# Proteins in the 10,000 g pellet from human Jurkat T-cell conditioned medium (rows 1–163 of 4573)

Jurkat is a human T-cell acute lymphoblastic leukemia line. Its culture medium was cleared of cells and debris at 2,000 g and then spun at 10,000 g, which pellets the largest and densest extracellular particles. Material of this kind typically includes large vesicles, fragments of organelles and remnants of cell division.

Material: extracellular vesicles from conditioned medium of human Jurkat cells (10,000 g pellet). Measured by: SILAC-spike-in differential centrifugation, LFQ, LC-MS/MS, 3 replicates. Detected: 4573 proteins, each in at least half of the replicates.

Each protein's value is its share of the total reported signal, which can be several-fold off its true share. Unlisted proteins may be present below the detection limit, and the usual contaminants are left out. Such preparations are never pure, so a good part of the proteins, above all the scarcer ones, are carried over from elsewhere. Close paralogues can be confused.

  ACTB (Actin, cytoplasmic 1)	3.5%, usual location: cytoplasm and cytoskeleton
  MSN (Moesin)	1.9%, usual location: cell membrane and cytoplasm
  KIF23 (Kinesin-like protein KIF23)	1.8%, usual location: nucleus and cytoplasm
  MYH9 (Myosin-9)	1.5%, usual location: cytoplasm and cytoskeleton
  LCP1 (Plastin-2)	1.5%, usual location: cytoplasm and cytoskeleton
  HSP90AA1 (Heat shock protein HSP 90-alpha)	1.5%, usual location: nucleus and cytoplasm
  TPM3 (Tropomyosin alpha-3 chain)	1.4%, usual location: cytoplasm and cytoskeleton
  PKM (Pyruvate kinase PKM)	1.2%, usual location: cytoplasm and nucleus
  GAPDH (Glyceraldehyde-3-phosphate dehydrogenase)	1.1%, usual location: cytoplasm and cytosol
  HSPA8 (Heat shock cognate 71 kDa protein)	0.97%, usual location: cytoplasm and melanosome
  TUBA1B (Tubulin alpha-1B chain)	0.94%, usual location: cytoplasm and cytoskeleton
  SPTAN1 (Spectrin alpha chain, non-erythrocytic 1)	0.85%, usual location: cytoplasm and cytoskeleton
  TUBB (Tubulin beta chain)	0.84%, usual location: cytoplasm and cytoskeleton
  SPTBN1 (Spectrin beta chain, non-erythrocytic 1)	0.8%, usual location: cytoplasm and cytoskeleton
  HSP90AB1 (Heat shock protein HSP 90-beta)	0.76%, usual location: cytoplasm and melanosome
  LDHA (L-lactate dehydrogenase A chain)	0.72%, usual location: cytoplasm
  RACGAP1 (Rac GTPase-activating protein 1)	0.71%, usual location: nucleus and cytoplasm
  PGK1 (Phosphoglycerate kinase 1)	0.66%, usual location: cytoplasm and cytosol
  CIT (Citron Rho-interacting kinase)	0.66%, usual location: cytoplasm
  CALM3/CALM2/CALM1 (Calmodulin-3)	0.64%, usual location: cytoplasm and cytoskeleton
  IQGAP1 (Ras GTPase-activating-like protein IQGAP1)	0.64%, usual location: cell membrane and nucleus
  ATP1A1 (Sodium/potassium-transporting ATPase subunit alpha-1)	0.62%, usual location: cell membrane and basolateral cell membrane
  FLNB (Filamin-B)	0.62%, usual location: cytoplasm and cell cortex
  PRDX1 (Peroxiredoxin-1)	0.57%, usual location: cytoplasm and melanosome
  ENO1 (Alpha-enolase)	0.55%, usual location: cytoplasm and cell membrane
  ACTN4 (Alpha-actinin-4)	0.54%, usual location: nucleus and cytoplasm
  CORO1A (Coronin-1A)	0.52%, usual location: cytoplasm and cytoskeleton
  MYO1G (Unconventional myosin-Ig)	0.52%, usual location: cell membrane and cell projection
  KIF14 (Kinesin-like protein KIF14)	0.48%, usual location: nucleus and cytoplasm
  SLC3A2 (Amino acid transporter heavy chain SLC3A2)	0.46%, usual location: apical cell membrane and cell membrane
  ARHGDIB (Rho GDP-dissociation inhibitor 2)	0.4%, usual location: cytoplasm and cytosol
  GNAI2 (Guanine nucleotide-binding protein G(i) subunit alpha-2)	0.4%, usual location: cytoplasm and cytoskeleton
  EEF1A1/EEF1A1P5 (Elongation factor 1-alpha 1)	0.39%, usual location: cytoplasm and nucleus
  CCT8 (T-complex protein 1 subunit theta)	0.39%, usual location: cytoplasm and cytoskeleton
  ALDOA (Fructose-bisphosphate aldolase A)	0.38%, usual location: cytoplasm and myofibril
  TLN1 (Talin-1)	0.37%, usual location: cell projection and ruffle membrane
  DYNC1H1 (Cytoplasmic dynein 1 heavy chain 1)	0.37%, usual location: cytoplasm and cytoskeleton
  EZR (Ezrin)	0.36%, usual location: apical cell membrane and cell projection
  PRC1 (Protein regulator of cytokinesis 1)	0.35%, usual location: nucleus and cytoplasm
  YWHAE (14-3-3 protein epsilon)	0.35%, usual location: nucleus and cytoplasm
  EEF2 (Elongation factor 2)	0.35%, usual location: cytoplasm and nucleus
  LCK (Tyrosine-protein kinase Lck)	0.35%, usual location: cell membrane and cytoplasm
  NHERF1 (Na(+)/H(+) exchange regulatory cofactor NHE-RF1)	0.34%, usual location: cytoplasm and apical cell membrane
  CCT2 (T-complex protein 1 subunit beta)	0.34%, usual location: cytoplasm
  LDHB (L-lactate dehydrogenase B chain)	0.33%, usual location: cytoplasm and mitochondrion
  H2BC4/H2BC12L/H2BC12 (Histone H2B type 1-C/E/F/G/I)	0.33%, usual location: nucleus and chromosome
  CCT4 (T-complex protein 1 subunit delta)	0.32%, usual location: cytoplasm and melanosome
  DBN1 (Drebrin)	0.31%, usual location: cytoplasm and cell projection
  MYH10 (Myosin-10)	0.3%, usual location: cell projection and lamellipodium
  PPIA (Peptidyl-prolyl cis-trans isomerase A)	0.3%, usual location: cytoplasm and secreted
  HSPD1 (60 kDa heat shock protein, mitochondrial)	0.3%, usual location: mitochondrion
  UBA1 (Ubiquitin-like modifier-activating enzyme 1)	0.29%, usual location: cytoplasm and mitochondrion
  RAP1B/RAP1BL (Ras-related protein Rap-1b)	0.28%, usual location: cell membrane and cytoplasm
  CAP1 (Adenylyl cyclase-associated protein 1)	0.26%, usual location: cell membrane
  TAGLN2 (Transgelin-2)	0.26%
  NPM1 (Nucleophosmin)	0.26%, usual location: nucleus and nucleolus
  PTPRC (Receptor-type tyrosine-protein phosphatase C)	0.26%, usual location: cell membrane and membrane raft
  FASN (Fatty acid synthase)	0.25%, usual location: cytoplasm and melanosome
  EIF4A1 (Eukaryotic initiation factor 4A-I)	0.25%, usual location: cytoplasm and perinuclear region
  EPB41L2 (Band 4.1-like protein 2)	0.25%, usual location: cytoplasm and cytoskeleton
  TCP1 (T-complex protein 1 subunit alpha)	0.25%, usual location: cytoplasm and cytosol
  ATP2B4 (Plasma membrane calcium-transporting ATPase 4)	0.25%, usual location: cell membrane and cell projection
  STIP1 (Stress-induced-phosphoprotein 1)	0.25%, usual location: cytoplasm and nucleus
  CLTC (Clathrin heavy chain 1)	0.24%, usual location: cytoplasmic vesicle membrane and membrane
  WDR1 (WD repeat-containing protein 1)	0.24%, usual location: cytoplasm and cytoskeleton
  CCT5 (T-complex protein 1 subunit epsilon)	0.24%, usual location: cytoplasm and cytoskeleton
  HNRNPA2B1 (Heterogeneous nuclear ribonucleoproteins A2/B1)	0.24%, usual location: nucleus and nucleoplasm
  PFN1 (Profilin-1)	0.24%, usual location: cytoplasm and cytoskeleton
  TPI1 (Triosephosphate isomerase)	0.24%, usual location: cytoplasm
  CCT6A (T-complex protein 1 subunit zeta)	0.23%, usual location: cytoplasm
  CCT3 (T-complex protein 1 subunit gamma)	0.23%, usual location: cytoplasm
  KPNB1 (Importin subunit beta-1)	0.23%, usual location: cytoplasm and nucleus
  ACLY (ATP-citrate synthase)	0.23%, usual location: cytoplasm and cytosol
  ACTC1 (Actin, alpha cardiac muscle 1)	0.23%, usual location: cytoplasm and cytoskeleton
  MFGE8 (Lactadherin)	0.23%, usual location: membrane and secreted
  GPI (Glucose-6-phosphate isomerase)	0.22%, usual location: cytoplasm and secreted
  GNB4 (Guanine nucleotide-binding protein subunit beta-4)	0.22%
  MYO1B (Unconventional myosin-Ib)	0.22%
  ETFA (Electron transfer flavoprotein subunit alpha, mitochondrial)	0.22%, usual location: mitochondrion
  GDI2 (Rab GDP dissociation inhibitor beta)	0.21%, usual location: cytoplasm and membrane
  ANXA6 (Annexin A6)	0.21%, usual location: cytoplasm and melanosome
  TPM4 (Tropomyosin alpha-4 chain)	0.21%, usual location: cytoplasm and cytoskeleton
  CFL1 (Cofilin-1)	0.2%, usual location: nucleus and cytoplasm
  MTHFD1 (C-1-tetrahydrofolate synthase, cytoplasmic)	0.2%, usual location: cytoplasm
  ATIC (Bifunctional purine biosynthesis protein ATIC)	0.2%, usual location: cytoplasm and cytosol
  PAICS (Bifunctional phosphoribosylaminoimidazole carboxylase/phosphoribosylaminoimidazole succinocarboxamide synthetase)	0.2%
  PHGDH (D-3-phosphoglycerate dehydrogenase)	0.2%
  MYL6 (Myosin light polypeptide 6)	0.2%
  MYL12B (Myosin regulatory light chain 12B)	0.19%
  ACTN1 (Alpha-actinin-1)	0.19%, usual location: cytoplasm and cytoskeleton
  GSTP1 (Glutathione S-transferase P)	0.18%, usual location: cytoplasm and mitochondrion
  ABCC1 (Multidrug resistance-associated protein 1)	0.18%, usual location: cell membrane and basolateral cell membrane
  MIF (Macrophage migration inhibitory factor)	0.18%, usual location: secreted and cytoplasm
  PFKP (ATP-dependent 6-phosphofructokinase, platelet type)	0.18%, usual location: cytoplasm
  HLA-A (HLA class I histocompatibility antigen, A alpha chain)	0.18%, usual location: cell membrane and endoplasmic reticulum
  RAB11B (Ras-related protein Rab-11B)	0.18%, usual location: recycling endosome membrane and cytoplasmic vesicle
  RACK1 (Small ribosomal subunit protein RACK1)	0.17%, usual location: cell membrane and cytoplasm
  SPN (Leukosialin)	0.17%, usual location: membrane and cell projection
  EEF1G (Elongation factor 1-gamma)	0.17%
  CLIC1 (Chloride intracellular channel protein 1)	0.17%, usual location: nucleus and cytoplasm
  RAC1 (Ras-related C3 botulinum toxin substrate 1)	0.17%, usual location: cell membrane and melanosome
  VIM (Vimentin)	0.17%, usual location: cytoplasm and cytoskeleton
  DPP7 (Dipeptidyl peptidase 2)	0.17%, usual location: lysosome and cytoplasmic vesicle
  RPS27A/UBA52/UBB/… (Ubiquitin-ribosomal protein eS31 fusion protein)	0.17%, usual location: cytoplasm and nucleus
  FERMT3 (Fermitin family homolog 3)	0.17%, usual location: cell projection and podosome
  CALR (Calreticulin)	0.16%, usual location: endoplasmic reticulum and cytoplasm
  PPP1CA (Serine/threonine-protein phosphatase PP1-alpha catalytic subunit)	0.16%, usual location: cytoplasm and nucleus
  CAPZB (F-actin-capping protein subunit beta)	0.16%, usual location: cytoplasm and cytoskeleton
  LASP1 (LIM and SH3 domain protein 1)	0.16%, usual location: cytoplasm and cell cortex
  NCL (Nucleolin)	0.16%, usual location: nucleus and nucleolus
  KIF4A (Chromosome-associated kinesin KIF4A)	0.16%, usual location: nucleus and cytoplasm
  TKT (Transketolase)	0.16%
  HNRNPM (Heterogeneous nuclear ribonucleoprotein M)	0.15%, usual location: nucleus and nucleolus
  DOCK2 (Dedicator of cytokinesis protein 2)	0.15%, usual location: endomembrane system and cytoplasm
  RPS3 (Small ribosomal subunit protein uS3)	0.15%, usual location: cytoplasm and nucleus
  GNB1 (Guanine nucleotide-binding protein G(I)/G(S)/G(T) subunit beta-1)	0.15%
  MDH1 (Malate dehydrogenase, cytoplasmic)	0.15%, usual location: cytoplasm and cytosol
  ANXA2 (Annexin A2)	0.15%, usual location: secreted and extracellular space
  CEP55 (Centrosomal protein of 55 kDa)	0.15%, usual location: cytoplasm and cytoskeleton
  GNAS (Guanine nucleotide-binding protein G(s) subunit alpha isoforms short)	0.15%, usual location: cell membrane
  YWHAZ (14-3-3 protein zeta/delta)	0.15%, usual location: cytoplasm and melanosome
  FLNA (Filamin-A)	0.14%, usual location: cytoplasm and cell cortex
  SEPTIN7 (Septin-7)	0.14%, usual location: cytoplasm and chromosome
  KANSL1 (KAT8 regulatory NSL complex subunit 1)	0.14%, usual location: nucleus and chromosome
  HSPA9 (Stress-70 protein, mitochondrial)	0.14%, usual location: mitochondrion and nucleus
  CCT7 (T-complex protein 1 subunit eta)	0.14%, usual location: cytoplasm
  PDCD6IP (Programmed cell death 6-interacting protein)	0.14%, usual location: cytoplasm and cytosol
  IMPDH2 (Inosine-5'-monophosphate dehydrogenase 2)	0.14%, usual location: cytoplasm and nucleus
  HNRNPK (Heterogeneous nuclear ribonucleoprotein K)	0.14%, usual location: cytoplasm and nucleus
  CDK1 (Cyclin-dependent kinase 1)	0.14%, usual location: nucleus and cytoplasm
  RPS18 (Small ribosomal subunit protein uS13)	0.14%, usual location: cytoplasm
  ARF1/ARF3 (ADP-ribosylation factor 1)	0.13%, usual location: Golgi and synapse
  ADA (Adenosine deaminase)	0.13%, usual location: cell membrane and cell junction
  CD5 (T-cell surface glycoprotein CD5)	0.13%, usual location: cell membrane
  MYL6B (Myosin light chain 6B)	0.13%
  H2AX/H2AC1 (Histone H2AX)	0.13%, usual location: nucleus and chromosome
  PRDX2 (Peroxiredoxin-2)	0.13%, usual location: cytoplasm
  ANXA1 (Annexin A1)	0.13%, usual location: nucleus and cytoplasm
  PARK7 (Parkinson disease protein 7)	0.13%, usual location: cell membrane and cytoplasm
  SEPTIN9 (Septin-9)	0.12%, usual location: cytoplasm and cytoskeleton
  PCBP1 (Poly(rC)-binding protein 1)	0.12%, usual location: nucleus and cytoplasm
  YWHAB (14-3-3 protein beta/alpha)	0.12%, usual location: cytoplasm and melanosome
  RAB6A (Ras-related protein Rab-6A)	0.12%, usual location: Golgi and cytoplasmic vesicle
  ACIN1 (Apoptotic chromatin condensation inducer in the nucleus)	0.12%, usual location: nucleus and nucleoplasm
  HNRNPU (Heterogeneous nuclear ribonucleoprotein U)	0.12%, usual location: nucleus and chromosome
  CNN2 (Calponin-2)	0.12%
  NUDC (Nuclear migration protein nudC)	0.12%, usual location: cytoplasm and cytoskeleton
  HSPA4 (Heat shock 70 kDa protein 4)	0.12%, usual location: cytoplasm
  MCM3 (DNA replication licensing factor MCM3)	0.12%, usual location: nucleus and chromosome
  RPL7 (Large ribosomal subunit protein uL30)	0.12%, usual location: cytoplasm
  PGAM1 (Phosphoglycerate mutase 1)	0.12%
  DPYSL2 (Dihydropyrimidinase-related protein 2)	0.12%, usual location: cytoplasm and cytosol
  H4C1 (Histone H4)	0.12%, usual location: nucleus and chromosome
  ATP5F1B (ATP synthase F(1) complex subunit beta, mitochondrial)	0.12%, usual location: mitochondrion
  ELMO1 (Engulfment and cell motility protein 1)	0.12%, usual location: cytoplasm and cell membrane
  RPS3A (Small ribosomal subunit protein eS1)	0.11%, usual location: cytoplasm and nucleus
  RPL3 (Large ribosomal subunit protein uL3)	0.11%, usual location: nucleus and nucleolus
  MYO18A (Unconventional myosin-XVIIIa)	0.11%, usual location: Golgi and cytoplasm
  RBBP7 (Histone-binding protein RBBP7)	0.11%, usual location: nucleus
  CD99 (CD99 antigen)	0.11%, usual location: membrane
  EEF1D (Elongation factor 1-delta)	0.11%, usual location: nucleus
  AARS1 (Alanine--tRNA ligase, cytoplasmic)	0.11%, usual location: cytoplasm and nucleus
  HSPA5 (Endoplasmic reticulum chaperone BiP)	0.11%, usual location: endoplasmic reticulum and melanosome

Centralspindlin and other cytokinesis proteins (KIF23, RACGAP1, citron kinase, KIF14, PRC1) rank among the most abundant proteins alongside actin and glycolytic enzymes, which fits midbody remnants shed after cell division collecting in this low-speed pellet. Leukocyte proteins such as plastin-2, coronin-1A and MYO1G, together with the T-cell kinase LCK, fit the T-cell origin. Low-speed pellets can also hold debris from dying cells, so not every protein here need sit inside a vesicle.